# PG 42:2

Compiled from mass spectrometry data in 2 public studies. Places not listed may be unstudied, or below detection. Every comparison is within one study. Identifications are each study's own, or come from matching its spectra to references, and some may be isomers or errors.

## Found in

• BT-549 cells (Homo sapiens); 1 study
• Neuro2A cells (Mus musculus); 1 study

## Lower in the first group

• human BT-549 breast cancer cells; ACSL1 siRNA vs non-targeting siRNA, both with vehicle: 1.6x (n=3)